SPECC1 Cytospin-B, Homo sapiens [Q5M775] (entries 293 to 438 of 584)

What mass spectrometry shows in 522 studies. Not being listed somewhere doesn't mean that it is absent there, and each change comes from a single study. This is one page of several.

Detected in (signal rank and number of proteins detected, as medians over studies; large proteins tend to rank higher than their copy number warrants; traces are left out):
• cultured cancer cells; rank 4100 of 8300 (1 study)
• U1 cells (Homo sapiens with Human immunodeficiency virus 1); rank 3600 of 6400 (1 study)
• hepatic stellate cells; rank 3600 of 6400 (1 study)
• dental pulp stem cells; rank 3000 of 4400 (1 study)
• SCaBER cells; rank 3300 of 5400 (1 study)
• pelvis; rank 3400 of 5400 (1 study)
• transplanted colon organoids; rank 3200 of 4700 (1 study)
• kidney; rank 3700 of 6400 (1 study)
• iPSC-derived cardiomyocytes; rank 3700 of 6500 (3 studies, 790 to 3900)
• DLD-1 cells; rank 4100 of 7800 (4 studies, 1600 to 4600)
• MOLM-13 cells; rank 4000 of 7600 (2 studies, 2400 to 5700)
• THP-1 macrophages; rank 3500 of 5500 (3 studies, 720 to 3700)
• pluripotent stem cells; rank 3600 of 5600 (1 study)
• RKO cells; rank 4000 of 7000 (3 studies, 2000 to 4600)
• enteroids; rank 3800 of 6300 (1 study)
• cerebral organoids; rank 3900 of 6500 (2 studies, 3800 to 3900)
• AMO-1 cells; rank 3500 of 5300 (1 study)
• vertebra; rank 3600 of 5700 (1 study)
• SK-MEL-147 cells; rank 4300 of 8000 (1 study)
• OECM-1 cells; rank 3900 of 6700 (1 study)
• cholangiocytes; rank 4200 of 7500 (1 study)
• PC-3 cells; rank 4400 of 8300 (2 studies, 3400 to 5400)
• GP2d cells; rank 4000 of 6700 (1 study)
• Huh7 cells (Homo sapiens with MERS coronavirus); rank 4000 of 6900 (1 study)
• TT cells; rank 4400 of 8100 (1 study)
• U937 cells; rank 4000 of 6800 (2 studies, 3900 to 4200)
• HFFF-TERT fibroblasts (Homo sapiens with human cytomegalovirus); rank 3700 of 5800 (1 study)
• EGI-1 cells; rank 3700 of 5800 (1 study)
• iPSC-derived midbrain progenitor cells; rank 4000 of 6700 (1 study)
• VCaP cells; rank 4100 of 7100 (1 study)
• Huh7 cells (Homo sapiens with SARS coronavirus); rank 3900 of 6500 (1 study)
• LNCaP cells; rank 4300 of 7600 (2 studies, 3300 to 5300)
• neural stem cells; rank 4500 of 8400 (2 studies)
• Ewing sarcoma cells; rank 4200 of 7300 (1 study)
• MOLT-4 cells; rank 3900 of 6100 (1 study)
• liver spheroids; rank 3800 of 5900 (1 study)
• BLM cells; rank 4400 of 7700 (1 study)
• ME-1 cells; rank 3800 of 5800 (1 study)
• KG-1 cells; rank 3900 of 6000 (1 study)
• iPSC-derived endothelial cells; rank 4100 of 6700 (1 study)
• IMR-90 cells; rank 4400 of 7500 (1 study)
• LS180 cells; rank 5300 of 11000 (1 study)
• OVCAR-8 cells; rank 4000 of 6000 (1 study)
• UT-7 cells; rank 3900 of 5900 (1 study)
• ML-2 cells; rank 3900 of 5800 (1 study)
• OPM-2 cells; rank 4600 of 8100 (1 study)
• PEO1 cells; rank 4100 of 6300 (1 study)
• GSC456 glioblastoma stem cells; rank 4400 of 7000 (1 study)
• pericytes (Homo sapiens with Severe acute respiratory syndrome coronavirus 2); rank 4300 of 6500 (1 study)
• pericytes (Homo sapiens with Human immunodeficiency virus 1 with Severe acute respiratory syndrome coronavirus 2); rank 4300 of 6500 (1 study)
• KM12C cells; rank 4400 of 6800 (1 study)
• PSN1 cells; rank 5000 of 8900 (1 study)
• exocrine pancreas parenchyma; rank 4100 of 5900 (1 study)
• induced neurons; rank 4800 of 8100 (2 studies, 4200 to 5500)
• KM12SM cells; rank 4400 of 6700 (1 study)
• pancreas; rank 4300 of 6200 (1 study)
• breast; rank 4600 of 7300 (1 study)
• cancer-associated fibroblasts; rank 4400 of 6400 (1 study)
• jejunal enterocytes; rank 4300 of 6200 (1 study)
• HPAC cells; rank 4300 of 6100 (1 study)
• choroid plexus organoids; rank 4400 of 6300 (1 study)
• iPSC-derived neurons; rank 4400 of 6400 (2 studies, 3100 to 5700)
• breast tumor; rank 4600 of 6700 (1 study)
• LP-1 cells; rank 5000 of 8100 (1 study)
• Merkel cell carcinoma xenograft tumor (Homo sapiens with Mus musculus); rank 5800 of 11000 (1 study)
• pericytes; rank 4500 of 6500 (1 study)
• AsPC-1 cells; rank 4600 of 6700 (1 study)
• OV231 cells; rank 4800 of 7200 (1 study)
• OV81.2 cells; rank 4900 of 7200 (1 study)
• pancreatic cancer cells; rank 4800 of 7000 (2 studies, 4200 to 5400)
• medulloblastoma; rank 5300 of 8200 (1 study)
• lymphoma cell lines; rank 5600 of 9100 (1 study)
• medulloblastoma tumor; rank 5300 of 8300 (1 study)
• NCI-H660 cells; rank 6500 of 9500 (1 study)

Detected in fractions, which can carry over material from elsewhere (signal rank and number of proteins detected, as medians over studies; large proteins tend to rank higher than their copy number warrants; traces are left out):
• aorta, anion exchange late peak; rank 75 of 1700 (1 study)
• A549 cells, early endosomes (Homo sapiens with Influenza A virus); rank 470 of 7400 (1 study)
• hippocampus, RIPA buffer extract; rank 520 of 4200 (1 study)
• HEK293T cells, microsomes; rank 610 of 5600 (1 study)
• A549 cells, late endosomes (Homo sapiens with Influenza A virus); rank 800 of 7200 (1 study)
• glioblastoma cells, mitochondria-associated membranes; rank 830 of 7500 (1 study)
• RPE1 cells, chromatin; rank 700 of 4600 (1 study)
• ARPE-19 cells, early endosomes; rank 530 of 2600 (1 study)
• ARPE-19 cells, late endosomes; rank 540 of 2400 (1 study)
• hippocampus, lysis buffer extract; rank 780 of 4300 (1 study)
• aorta, whole extract; rank 570 of 2000 (1 study)
• U2OS cells, chromatin; rank 780 of 3100 (1 study)
• cerebral cortex, synaptoneurosomes; rank 1000 of 5400 (1 study)
• Huh7 cells, nucleus; rank 940 of 4200 (1 study)
• angular gyrus, sarkosyl-insoluble fraction; rank 1500 of 7500 (1 study)

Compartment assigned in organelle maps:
• plasma membrane (UniProt gives nucleus and membrane); MRC-5 cells, HFFF2 cells, fibroblasts, U2OS cells, HEK293 cells, SGBS preadipocytes

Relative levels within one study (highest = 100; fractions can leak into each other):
• biliary tract cancer cell lines 100, central nervous system cancer cell lines 75, esophagus cancer cell lines 52, upper aerodigestive tract cancer cell lines 47, down to autonomic ganglia cancer cell lines 9
• BT-549 cells 100, HCC1187 cells 68, SK-BR-3 cells 65, HCC1954 cells 63, down to LCC2 cells 35
• BT-20 cells 100, HCC1419 cells 92, HCC1143 cells 83, CAL-51 cells 78, down to SUM149PT cells 54
• BT-549 cells 100, HCC1937 cells 82, MDA-MB-231 cells 68, MDA-MB-468 cells 65, down to HCC1599 cells 37
• induced pluripotent stem cells 100, RKO cells 50, HT-29 cells 38
• A-498 cells 100, ACHN cells 46, Caki-2 cells 27, Caki-1 cells 21, down to ECRF24 cells 16
• OCI-AML5 cells 100, OCI-AML2 cells 82, SKM-1 cells 54, THP-1 cells 54, down to HL-60 cells 7
• COG-LL-355h cells 100, MOLT-16 cells 97, COG-LL-356h cells 87, COG-LL-394h cells 68, down to MOLT-4 cells 10
• SU.86.86 cells 100, KYSE-270 cells 96, TT cells 24, COR-L24 cells 5
• CAL-33 cells 100, HEK293T cells 56, SK-N-AS cells 48, Jurkat cells 13
• RPE1 cells 100, HEK293T cells 33, HCT116 cells 32, U2OS cells 31
• SNU-387 cells 100, SNU-182 cells 98, HuH-1 cells 80, PH5CH hepatocytes 65, down to HepG2 cells 9
• NCI-H1975 cells 100, SK-MEL-2 cells 71, LPS141 cells 48, A431 cells 44, down to Jurkat cells 10
• PANC-1 cells 100, SW1990 cells 96, HPAC cells 33, AsPC-1 cells 30, down to MIA PaCa-2 cells 28
• A549 cells 100, GAMG cells 87, U2OS cells 52, MCF7 cells 40, down to Jurkat cells 6
• SNU-387 cells 100, SNU-182 cells 97, HuH-1 cells 80, PH5CM-LTb1 cells 68, down to HepG2 cells 9
• GIN8 cells membranes 100, GIN31 cells membranes 76, GIN28 cells membranes 38
• fractions of neural stem cells: nucleus 100, whole 43, cytosol 32
• NOMO-1 cells 100, MOLM-16 cells 41, K562 cells 14
• fractions of aorta: anion exchange late peak 100, whole extract 3, heparin cation exchange peak 2
• fractions of MDA-MB-231 cells: large extracellular vesicles 100, motile vesicles 50, blebbisomes 40, small extracellular vesicles 37

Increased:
• bleomycin (60 ug/mL, 72 h) vs DMSO control, in human A549 lung adenocarcinoma cells: 1.5× (n=5)
• cisplatin vs dimethylformamide vehicle, in human A549 lung carcinoma cells: 1.7× (n=5)
• EBV infection (7 days) vs uninfected, in primary B cells isolated from human peripheral blood and cultured: 2× (n=3)
• EBV infection (14 days) vs uninfected, in primary B cells isolated from human peripheral blood and cultured: 2.8× (n=3)
• EBV infection (28 days) vs uninfected, in primary B cells isolated from human peripheral blood and cultured: 2.8× (n=3)
• BT-549 triple-negative breast cancer cells vs non-tumorigenic MCF-10A cells, in human BT-549 breast cancer cells vs human MCF-10A breast epithelial cells: 4.2× (n=9)
• alpha variant SARS-CoV-2 (7 days) vs not infected, in human Calu-3 lung adenocarcinoma cells: 1.4× (n=3)
• doxycycline-induced EWSR1-FLI1 knockdown vs untreated, in human CHLA-10 Ewing sarcoma cells with doxycycline-inducible EWSR1-FLI1 shRNA: 1.5× (n=3)
• 90 days of differentiation vs undifferentiated stem cells, in human neocortex-derived neuroepithelial stem cell cultures: 3.1× (n=3)
• 120 days of differentiation vs undifferentiated stem cells, in human neocortex-derived neuroepithelial stem cell cultures: 2.4× (n=2)
• doxycycline-induced EWSR1-FLI1 knockdown vs untreated, in human EW-7 Ewing sarcoma cells with doxycycline-inducible EWSR1-FLI1 shRNA: 1.6× (n=3)
• YRDC knockdown vs control knockdown, both in high threonine medium, in human GSC456 glioblastoma stem cells: 1.9× (n=4)
• BRG1 knockout after 8 months vs early time point, in human HCT116 colorectal cancer cells: 1.5× (n=2)
• AAV5 triple transfection (72 h) vs mock transfection, in human FreeStyle 293-F (HEK293) suspension cells: 1.6× (n=3)
• ATP5F1B knockout vs wild type, in human HEK293 cells: 2.7× (n=3)
• SDHA knockout vs control, in human HEK293 cells: 2× (n=3)
• hypoxia (1% O2, 1 week) vs normoxia (21% O2), in human HEK293 wild-type cells: 1.7× (n=3)
• replicative senescent vs proliferative, in NP-40-soluble fraction of human IMR90 lung fibroblasts: 1.8× (n=4)
• replicative senescent vs proliferative, both ATP-supplemented, in NP-40-soluble fraction of human IMR90 lung fibroblasts: 1.6× (n=4)
• ATG12 knockout vs wild type, in human H9 embryonic stem cell-derived induced neurons at day 20 of differentiation: 1.4× (n=4)
• iPSC 201B7 vs parental dermal fibroblasts, in human induced pluripotent stem cells 201B7 vs human dermal fibroblasts HDF1388 in culture: quantified only in iPSC (n=3)
• pro-fibrotic conditions (no bFGF, higher seeding density) vs control (bFGF), in decellularized extracellular matrix deposited by iPSC-derived cardiac fibroblasts: 5.4× (n=3)
• day 17 of differentiation vs day 0 iPSCs, in human Ff-I01 iPSCs differentiated into hepatocyte-like cells in 2D culture: 2.1× (n=2)
• day 21 of differentiation vs day 0 iPSCs, in human Ff-I01 iPSCs differentiated into hepatocyte-like cells in 2D culture: 1.8× (n=3)
• apical-out suspension culture vs Matrigel culture, both in differentiation medium for 6 days, in human jejunal enteroids derived from adult stem cells: 6.4× (n=4)
• MYLIP knockdown vs non-targeting control, in lysosomes isolated by Lyso-IP from human K562 CRISPRi cells (total lysosomal extract): 1.3× (n=3)
• 10 nM R1881 vs ethanol vehicle, in human LNCaP cells grown in charcoal-stripped serum medium: 2.2× (n=3)
• TGFb vs serum-free medium alone, in human LX2 hepatic stellate cells: 1.6× (n=3)
• TGF-β1 (10 days) vs untreated, in human MCF10A cells: 1.5× (n=2)
• FGF2 (24 h) vs control, in human MCF-7 breast cancer cells: 2.2× (n=3)
• long-term estrogen-deprived (LTED) vs parental, both serum-starved and unstimulated, in human MCF7 breast cancer cells: 1.7× (n=3)
• long-term estrogen-deprived (LTED) cells in their own estrogen-free medium vs parental cells in normal medium, in human MCF7 breast cancer cells: 1.6× (n=3)
• MDA-MB-231 triple-negative breast cancer cells vs non-tumorigenic MCF-10A cells, in human MDA-MB-231 breast cancer cells vs human MCF-10A breast epithelial cells: 2× (n=9)
• doxycycline-induced EWSR1-FLI1 knockdown vs untreated, in human MHH-ES-1 Ewing sarcoma cells with doxycycline-inducible EWSR1-FLI1 shRNA: 1.9× (n=3)
• EZH2 inhibitor vs DMSO, in human OCI-Ly18 diffuse large B cell lymphoma cells: 1.6× (n=4)